== Dmel\CG6484, GH21490p, Drosophila melanogaster ==

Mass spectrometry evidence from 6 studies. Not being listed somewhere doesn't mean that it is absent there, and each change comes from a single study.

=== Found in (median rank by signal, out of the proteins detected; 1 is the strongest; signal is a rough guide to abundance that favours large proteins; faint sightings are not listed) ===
* whole body | rank 1300 of 4300 (2 studies, 670 to 1900)
* midgut | rank 930 of 1900 (2 studies, 280 to 1600)

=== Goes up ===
* Drosophila melanogaster prepupae; Lsp2 knockdown vs control: 2× (n=6)

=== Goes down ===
* dissected guts of adult male Drosophila melanogaster; P. entomophila infection (16 h) vs uninfected: 2.5× (n=5)
* dissected guts of adult female Drosophila melanogaster; P. entomophila infection (16 h) vs uninfected: 4.1× (n=5)